== Staphylococcus aureus UDP-N-acetylglucosamine 2-epimerase (SAUSA300_2065) ==

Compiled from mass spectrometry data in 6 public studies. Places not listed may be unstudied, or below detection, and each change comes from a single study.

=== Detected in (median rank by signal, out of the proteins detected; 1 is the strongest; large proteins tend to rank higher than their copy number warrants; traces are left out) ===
cultured cells  #800 of 1500 (5 studies, 620 to 870)

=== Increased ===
Stk1 (pknB) disruption vs control sdrE disruption [Staphylococcus aureus USA300 JE2 transposon mutants grown overnight in Todd Hewitt broth]: 1.6× (n=4)
growth in milk vs growth on bovine serum [Staphylococcus aureus JE2 (MRSA) cultures grown on agar]: 1.7× (n=5)

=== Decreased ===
16 h vs 3 h of growth [cells of Staphylococcus aureus USA300 LAC grown in TSB]: 1.8× (n=4)